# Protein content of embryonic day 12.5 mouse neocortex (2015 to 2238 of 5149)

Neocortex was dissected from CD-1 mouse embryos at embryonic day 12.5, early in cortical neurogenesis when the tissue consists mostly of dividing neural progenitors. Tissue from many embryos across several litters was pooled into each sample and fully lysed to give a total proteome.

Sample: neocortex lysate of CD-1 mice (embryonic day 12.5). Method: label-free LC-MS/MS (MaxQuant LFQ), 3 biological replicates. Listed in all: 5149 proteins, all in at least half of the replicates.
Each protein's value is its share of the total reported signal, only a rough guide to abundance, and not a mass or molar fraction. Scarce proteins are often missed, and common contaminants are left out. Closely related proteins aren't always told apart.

| rank | gene | name | amount (ppm) |
| --- | --- | --- | --- |
| 2015 | Coro1a | Coronin-1A | 57 |
| 2016 | Rpap3 | RNA polymerase II-associated protein 3 | 57 |
| 2017 | Uqcrq | Cytochrome b-c1 complex subunit 8 | 57 |
| 2018 | Memo1 | Protein MEMO1 | 57 |
| 2019 | Aip | AH receptor-interacting protein | 57 |
| 2020 | Stk4 | Serine/threonine-protein kinase 4 | 57 |
| 2021 | Atp6v0d1 | V-type proton ATPase subunit d 1 | 57 |
| 2022 | Atp6v1h | V-type proton ATPase subunit H | 57 |
| 2023 | Limch1 | LIM and calponin homology domains-containing protein 1 | 57 |
| 2024 | Scyl1 | N-terminal kinase-like protein | 57 |
| 2025 | Cul7 | Cullin-7 | 57 |
| 2026 | Acads | Short-chain specific acyl-CoA dehydrogenase, mitochondrial | 56 |
| 2027 | Phax | Phosphorylated adapter RNA export protein | 56 |
| 2028 | Ttc5 | Tetratricopeptide repeat protein 5 | 56 |
| 2029 | Tra2a | Transformer-2 protein homolog alpha | 56 |
| 2030 | Impdh1 | Inosine-5'-monophosphate dehydrogenase 1 | 56 |
| 2031 | Gng2 | Guanine nucleotide-binding protein G(I)/G(S)/G(O) subunit gamma-2 | 56 |
| 2032 | Dctn5 | Dynactin subunit 5 | 56 |
| 2033 | Unc45a | Protein unc-45 homolog A | 56 |
| 2034 | Plpbp | Pyridoxal phosphate homeostasis protein | 56 |
| 2035 | Cops7a | COP9 signalosome complex subunit 7a | 56 |
| 2036 | Tdrd3 | Tudor domain-containing protein 3 | 56 |
| 2037 | Pef1 | Peflin | 56 |
| 2038 | Virma | Protein virilizer homolog | 56 |
| 2039 | Parn | Poly(A)-specific ribonuclease PARN | 56 |
| 2040 | Znf622 | Cytoplasmic 60S subunit biogenesis factor ZNF622 | 56 |
| 2041 | Hspa12a | Heat shock 70 kDa protein 12A | 56 |
| 2042 | Gtf2f1 | General transcription factor IIF subunit 1 | 56 |
| 2043 | Brox | BRO1 domain-containing protein BROX | 56 |
| 2044 | Ap3b2 | AP-3 complex subunit beta-2 | 56 |
| 2045 | Metap1 | Methionine aminopeptidase 1 | 55 |
| 2046 | Ppil2 | RING-type E3 ubiquitin-protein ligase PPIL2 | 55 |
| 2047 | Lcmt1 | Leucine carboxyl methyltransferase 1 | 55 |
| 2048 | Tnks1bp1 | 182 kDa tankyrase-1-binding protein | 55 |
| 2049 | Cdk7 | Cyclin-dependent kinase 7 | 55 |
| 2050 | Strn | Striatin | 55 |
| 2051 | Smad1 | Mothers against decapentaplegic homolog 1 | 55 |
| 2052 | Gabarapl2 | Gamma-aminobutyric acid receptor-associated protein-like 2 | 55 |
| 2053 | Sirt2 | NAD-dependent protein deacetylase sirtuin-2 | 55 |
| 2054 | Cdk5 | Cyclin-dependent kinase 5 | 55 |
| 2055 | Cwf19l1 | CWF19-like protein 1 | 55 |
| 2056 | Fxr1 | RNA-binding protein FXR1 | 55 |
| 2057 | Mob1a | MOB kinase activator 1A | 55 |
| 2058 | Pdcl | Phosducin-like protein | 55 |
| 2059 | Sgpl1 | Sphingosine-1-phosphate lyase 1 | 55 |
| 2060 | Gipc1 | PDZ domain-containing protein GIPC1 | 55 |
| 2061 | Pard3 | Partitioning defective 3 homolog | 55 |
| 2062 | Atxn2 | Ataxin-2 | 55 |
| 2063 | Tkfc | Triokinase/FMN cyclase | 55 |
| 2064 | Timm44 | Mitochondrial import inner membrane translocase subunit TIM44 | 55 |
| 2065 | Mfap1b/Mfap1a | Microfibrillar-associated protein 1B | 55 |
| 2066 | Mapk14 | Mitogen-activated protein kinase 14 | 55 |
| 2067 | Far1 | Fatty acyl-CoA reductase 1 | 55 |
| 2068 | Herc2 | E3 ubiquitin-protein ligase HERC2 | 55 |
| 2069 | Usp3 | Ubiquitin carboxyl-terminal hydrolase 3 | 55 |
| 2070 | Upf2 | Regulator of nonsense transcripts 2 | 55 |
| 2071 | Pip4k2b | Phosphatidylinositol 5-phosphate 4-kinase type-2 beta | 55 |
| 2072 | Glmn | Glomulin | 54 |
| 2073 | Osbpl8 | Oxysterol-binding protein-related protein 8 | 54 |
| 2074 | Get4 | Golgi to ER traffic protein 4 homolog | 54 |
| 2075 | Ube2z | Ubiquitin-conjugating enzyme E2 Z | 54 |
| 2076 | Naxd | ATP-dependent (S)-NAD(P)H-hydrate dehydratase | 54 |
| 2077 | Wdr11 | WD repeat-containing protein 11 | 54 |
| 2078 | Ufc1 | Ubiquitin-fold modifier-conjugating enzyme 1 | 54 |
| 2079 | Gbf1 | Golgi-specific brefeldin A-resistance guanine nucleotide exchange factor 1 | 54 |
| 2080 | Slc25a11 | Mitochondrial 2-oxoglutarate/malate carrier protein | 54 |
| 2081 | Nfyc | Nuclear transcription factor Y subunit gamma | 54 |
| 2082 | Tnpo2 | Transportin-2 | 54 |
| 2083 | Rfk | Riboflavin kinase | 54 |
| 2084 | Prrc1 | Protein PRRC1 | 54 |
| 2085 | Denr | Density-regulated protein | 54 |
| 2086 | Rida | 2-iminobutanoate/2-iminopropanoate deaminase | 54 |
| 2087 | Mad1l1 | Mitotic spindle assembly checkpoint protein MAD1 | 54 |
| 2088 | Srbd1 | S1 RNA-binding domain-containing protein 1 | 54 |
| 2089 | Mtarc2 | Mitochondrial amidoxime reducing component 2 | 54 |
| 2090 | Cblb | E3 ubiquitin-protein ligase CBL-B | 54 |
| 2091 | Naa35 | N-alpha-acetyltransferase 35, NatC auxiliary subunit | 54 |
| 2092 | Eed | Polycomb protein EED | 54 |
| 2093 | Actr1b | Beta-centractin | 54 |
| 2094 | Vat1l | Synaptic vesicle membrane protein VAT-1 homolog-like | 54 |
| 2095 | Raf1 | RAF proto-oncogene serine/threonine-protein kinase | 54 |
| 2096 | Ttc3 | E3 ubiquitin-protein ligase TTC3 | 54 |
| 2097 | Grpel1 | GrpE protein homolog 1, mitochondrial | 54 |
| 2098 | Tbc1d13 | TBC1 domain family member 13 | 53 |
| 2099 | Rwdd4 | RWD domain-containing protein 4 | 53 |
| 2100 | Rbx1 | E3 ubiquitin-protein ligase RBX1 | 53 |
| 2101 | Kdm5b | Lysine-specific demethylase 5B | 53 |
| 2102 | Tm9sf3 | Transmembrane 9 superfamily member 3 | 53 |
| 2103 | Gid8 | Glucose-induced degradation protein 8 homolog | 53 |
| 2104 | Ndufa12 | NADH dehydrogenase [ubiquinone] 1 alpha subcomplex subunit 12 | 53 |
| 2105 | Cwc22 | Pre-mRNA-splicing factor CWC22 homolog | 53 |
| 2106 | Pus10 | tRNA pseudouridine synthase Pus10 | 53 |
| 2107 | Wasf1 | Actin-binding protein WASF1 | 53 |
| 2108 | Cpne3 | Copine-3 | 53 |
| 2109 | Fis1 | Mitochondrial fission 1 protein | 53 |
| 2110 | Gorasp2 | Golgi reassembly-stacking protein 2 | 53 |
| 2111 | Arhgef1 | Rho guanine nucleotide exchange factor 1 | 53 |
| 2112 | Rps6kb1 | Ribosomal protein S6 kinase beta-1 | 53 |
| 2113 | Nup188 | Nucleoporin NUP188 | 53 |
| 2114 | Plxna4 | Plexin-A4 | 53 |
| 2115 | Top3b | DNA topoisomerase 3-beta-1 | 53 |
| 2116 | Lancl2 | LanC-like protein 2 | 53 |
| 2117 | Slc2a1 | Solute carrier family 2, facilitated glucose transporter member 1 | 53 |
| 2118 | Nop2 | 28S rRNA (cytosine-C(5))-methyltransferase | 53 |
| 2119 | Abcf3 | ATP-binding cassette sub-family F member 3 | 53 |
| 2120 | Prkdc | DNA-dependent protein kinase catalytic subunit | 52 |
| 2121 | Tcaf1 | TRPM8 channel-associated factor 1 | 52 |
| 2122 | Sacm1l | Phosphatidylinositol-3-phosphatase SAC1 | 52 |
| 2123 | Chtf18 | Chromosome transmission fidelity protein 18 homolog | 52 |
| 2124 | Smndc1 | Survival of motor neuron-related-splicing factor 30 | 52 |
| 2125 | Ice2 | Little elongation complex subunit 2 | 52 |
| 2126 | Ralgapa1 | Ral GTPase-activating protein subunit alpha-1 | 52 |
| 2127 | Morc2a | ATPase MORC2A | 52 |
| 2128 | Safb2 | Scaffold attachment factor B2 | 52 |
| 2129 | Coasy | Bifunctional coenzyme A synthase | 52 |
| 2130 | Dynlt1 | Dynein light chain Tctex-type 1 | 52 |
| 2131 | Pes1 | Pescadillo homolog | 52 |
| 2132 | Nsdhl | Sterol-4-alpha-carboxylate 3-dehydrogenase, decarboxylating | 52 |
| 2133 | Ube2r2 | Ubiquitin-conjugating enzyme E2 R2 | 52 |
| 2134 | Cggbp1 | CGG triplet repeat-binding protein 1 | 52 |
| 2135 | Exoc8 | Exocyst complex component 8 | 52 |
| 2136 | Cstb | Cystatin-B | 52 |
| 2137 | Inppl1 | Phosphatidylinositol 3,4,5-trisphosphate 5-phosphatase 2 | 52 |
| 2138 | Neo1 | Neogenin | 52 |
| 2139 | Ubl5 | Ubiquitin-like protein 5 | 52 |
| 2140 | Herc4 | Probable E3 ubiquitin-protein ligase HERC4 | 52 |
| 2141 | Znf428 | Zinc finger protein 428 | 52 |
| 2142 | Grk2 | Beta-adrenergic receptor kinase 1 | 52 |
| 2143 | Bcl11a | BCL11 transcription factor A | 52 |
| 2144 | Heatr3 | HEAT repeat-containing protein 3 | 52 |
| 2145 | Ppm1f | Protein phosphatase 1F | 51 |
| 2146 | Dus3l | tRNA-dihydrouridine(47) synthase [NAD(P)(+)]-like | 51 |
| 2147 | Pura | Transcriptional activator protein Pur-alpha | 51 |
| 2148 | Arpc5l | Actin-related protein 2/3 complex subunit 5-like protein | 51 |
| 2149 | Pepd | Xaa-Pro dipeptidase | 51 |
| 2150 | Suclg2 | Succinate--CoA ligase [GDP-forming] subunit beta, mitochondrial | 51 |
| 2151 | Cracd | Capping protein-inhibiting regulator of actin dynamics | 51 |
| 2152 | C3 | Complement C3 | 51 |
| 2153 | Bag5 | BAG family molecular chaperone regulator 5 | 51 |
| 2154 | Nf1 | Neurofibromin | 51 |
| 2155 | Hsbp1 | Heat shock factor-binding protein 1 | 51 |
| 2156 | Cbx1 | Chromobox protein homolog 1 | 51 |
| 2157 | Mapk8ip3 | C-Jun-amino-terminal kinase-interacting protein 3 | 51 |
| 2158 | Gpd2 | Glycerol-3-phosphate dehydrogenase, mitochondrial | 51 |
| 2159 | Rpp30 | Ribonuclease P protein subunit p30 | 51 |
| 2160 | Dnm1 | Dynamin-1 | 51 |
| 2161 | Atp6v1g1 | V-type proton ATPase subunit G 1 | 51 |
| 2162 | Suclg1 | Succinate--CoA ligase [ADP/GDP-forming] subunit alpha, mitochondrial | 51 |
| 2163 | Ppp6c | Serine/threonine-protein phosphatase 6 catalytic subunit | 51 |
| 2164 | Pum2 | Pumilio homolog 2 | 51 |
| 2165 | Exoc2 | Exocyst complex component 2 | 51 |
| 2166 | Sec24a | Protein transport protein Sec24A | 51 |
| 2167 | Prepl | Prolyl endopeptidase-like | 51 |
| 2168 | Vps35l | VPS35 endosomal protein-sorting factor-like | 51 |
| 2169 | Calb2 | Calretinin | 51 |
| 2170 | Rexo2 | Oligoribonuclease, mitochondrial | 51 |
| 2171 | Fam114a2 | Protein FAM114A2 | 51 |
| 2172 | Slk | STE20-like serine/threonine-protein kinase | 51 |
| 2173 | Prpf38a | Pre-mRNA-splicing factor 38A | 51 |
| 2174 | Mapre3 | Microtubule-associated protein RP/EB family member 3 | 51 |
| 2175 | Igsf8 | Immunoglobulin superfamily member 8 | 51 |
| 2176 | Dnaaf5 | Dynein axonemal assembly factor 5 | 50 |
| 2177 | Aldh7a1 | Alpha-aminoadipic semialdehyde dehydrogenase | 50 |
| 2178 | Med17 | Mediator of RNA polymerase II transcription subunit 17 | 50 |
| 2179 | Plxnb1 | Plexin-B1 | 50 |
| 2180 | Bccip | BRCA2 and CDKN1A-interacting protein | 50 |
| 2181 | Ddx18 | ATP-dependent RNA helicase DDX18 | 50 |
| 2182 | Ppp1r9b | Neurabin-2 | 50 |
| 2183 | Ints9 | Integrator complex subunit 9 | 50 |
| 2184 | Cyb5a | Cytochrome b5 | 50 |
| 2185 | Arl8a | ADP-ribosylation factor-like protein 8A | 50 |
| 2186 | Sec11a | Signal peptidase complex catalytic subunit SEC11A | 50 |
| 2187 | Psmg3 | Proteasome assembly chaperone 3 | 50 |
| 2188 | Ccdc6 | Coiled-coil domain-containing protein 6 | 50 |
| 2189 | Sbf1 | Myotubularin-related protein 5 | 50 |
| 2190 | Lsm14a | Protein LSM14 homolog A | 50 |
| 2191 | Rbm27 | RNA-binding protein 27 | 50 |
| 2192 | Iqgap2 | Ras GTPase-activating-like protein IQGAP2 | 50 |
| 2193 | Nol9 | Polynucleotide 5'-hydroxyl-kinase NOL9 | 50 |
| 2194 | Plrg1 | Pleiotropic regulator 1 | 50 |
| 2195 | Tbc1d15 | TBC1 domain family member 15 | 50 |
| 2196 | Gpd1l | Glycerol-3-phosphate dehydrogenase 1-like protein | 50 |
| 2197 | Fam50a | Protein FAM50A | 50 |
| 2198 | Mapt | Microtubule-associated protein | 50 |
| 2199 | Pmvk | Phosphomevalonate kinase | 50 |
| 2200 | Gripap1 | GRIP1-associated protein 1 | 50 |
| 2201 | Xab2 | Pre-mRNA-splicing factor SYF1 | 49 |
| 2202 | Ppic | Peptidyl-prolyl cis-trans isomerase C | 49 |
| 2203 | Aldh5a1 | Succinate-semialdehyde dehydrogenase, mitochondrial | 49 |
| 2204 | Cdk2ap1/Cdk2ap2 | Cyclin-dependent kinase 2-associated protein 1 | 49 |
| 2205 | Wdr43 | WD repeat-containing protein 43 | 49 |
| 2206 | Ssbp2 | Single-stranded DNA-binding protein 2 | 49 |
| 2207 | Trim24 | Transcription intermediary factor 1-alpha | 49 |
| 2208 | Idh3g | Isocitrate dehydrogenase [NAD] subunit gamma 1, mitochondrial | 49 |
| 2209 | Taok1 | Serine/threonine-protein kinase TAO1 | 49 |
| 2210 | Specc1l | Cytospin-A | 49 |
| 2211 | Mcts1 | Malignant T-cell-amplified sequence 1 | 49 |
| 2212 | Atg7 | Ubiquitin-like modifier-activating enzyme ATG7 | 49 |
| 2213 | Tmed9 | Transmembrane emp24 domain-containing protein 9 | 49 |
| 2214 | Pbx1 | Pre-B-cell leukemia transcription factor 1 | 49 |
| 2215 | Carhsp1 | Calcium-regulated heat stable protein 1 | 49 |
| 2216 | Ndufs8 | NADH dehydrogenase [ubiquinone] iron-sulfur protein 8, mitochondrial | 49 |
| 2217 | Ugp2 | UTP--glucose-1-phosphate uridylyltransferase | 49 |
| 2218 | Cux1 | Homeobox protein cut-like | 49 |
| 2219 | Arl2 | ADP-ribosylation factor-like protein 2 | 49 |
| 2220 | Ddx41 | Probable ATP-dependent RNA helicase DDX41 | 49 |
| 2221 | Fads2 | Acyl-CoA 6-desaturase | 49 |
| 2222 | Xrcc6 | X-ray repair cross-complementing protein 6 | 49 |
| 2223 | Serpinc1 | Antithrombin-III | 49 |
| 2224 | Dhx57 | Putative ATP-dependent RNA helicase DHX57 | 48 |
| 2225 | Ube2e1 | Ubiquitin-conjugating enzyme E2 E1 | 48 |
| 2226 | Vcpip1 | Deubiquitinating protein VCPIP1 | 48 |
| 2227 | Fanci | Fanconi anemia group I protein homolog | 48 |
| 2228 | Akt3 | RAC-gamma serine/threonine-protein kinase | 48 |
| 2229 | Dlg1 | Disks large homolog 1 | 48 |
| 2230 | Nmt2 | Glycylpeptide N-tetradecanoyltransferase 2 | 48 |
| 2231 | Skt | Sickle tail protein | 48 |
| 2232 | Igfbpl1 | Insulin-like growth factor-binding protein-like 1 | 48 |
| 2233 | Lpcat1 | Lysophosphatidylcholine acyltransferase 1 | 48 |
| 2234 | Larp4 | La-related protein 4 | 48 |
| 2235 | Fbxo30 | F-box only protein 30 | 48 |
| 2236 | Pdlim5 | PDZ and LIM domain protein 5 | 48 |
| 2237 | Chaf1a | Chromatin assembly factor 1 subunit A | 48 |
| 2238 | Ccdc12 | Coiled-coil domain-containing protein 12 | 48 |